# Metabolite changes in P. falciparum-infected red blood cells after 6 h of arterolane (OZ277)

Ring-stage P. falciparum 3D7 growing in human red blood cells was exposed to 1 µM OZ277 (arterolane) or DMSO vehicle for 6 hours, and whole infected cultures were extracted for metabolites. Arterolane is a synthetic ozonide, a peroxide antimalarial that, like the artemisinins, is believed to be activated by haem iron in the parasite.

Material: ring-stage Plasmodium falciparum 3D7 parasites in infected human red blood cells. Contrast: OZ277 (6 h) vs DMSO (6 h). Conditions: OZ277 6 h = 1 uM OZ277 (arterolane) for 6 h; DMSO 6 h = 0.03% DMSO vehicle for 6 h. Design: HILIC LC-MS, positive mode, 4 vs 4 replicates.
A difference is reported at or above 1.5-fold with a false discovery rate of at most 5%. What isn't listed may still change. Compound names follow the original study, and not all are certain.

Of 370 compounds tested, none was higher and 2 lower in “OZ277 6 h” than in “DMSO 6 h”.

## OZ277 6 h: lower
molecule,fold change,consistent replicates
Ala-Pro,4.9x,4/4
Asn-Leu-Pro-Pro,3.7x,2/2

Both depleted features are proline-containing short peptides, Ala-Pro and Asn-Leu-Pro-Pro, which fit products of haemoglobin digestion. Their loss suggests that peptide generation from host haemoglobin is impaired. Peptide sequences were inferred from mass, so sequence isomers are possible.